== Cricetulus griseus Ftsj3 (pre-rRNA processing protein FTSJ3) [G3HCU9] ==

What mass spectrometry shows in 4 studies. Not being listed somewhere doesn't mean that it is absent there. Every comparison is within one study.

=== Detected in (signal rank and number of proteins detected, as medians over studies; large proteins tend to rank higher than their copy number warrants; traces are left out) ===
• CHO-K1GS cells; #460 of 4700 (1 study)
• CHO-K1 cells; #1300 of 4400 (3 studies, 840 to 1400)

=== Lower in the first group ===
• concentrated feed (hyperosmolality) vs control medium addition, day 6 — CHO DP-12 cells in fed-batch suspension culture, day 6 — 3.8-fold (n=4)